## CSN8 – COP9 signalosome complex subunit 8, Drosophila melanogaster

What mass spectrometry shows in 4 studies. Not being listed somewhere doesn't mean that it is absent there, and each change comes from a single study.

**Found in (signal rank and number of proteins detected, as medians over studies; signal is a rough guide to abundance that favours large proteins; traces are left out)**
- preblastoderm embryo extract: #750 of 2500 (1 study)
- prepupa: #2300 of 6900 (1 study)
- testis: #2600 of 5700 (1 study)
- larva: #2700 of 5100 (2 studies, 1800 to 3600)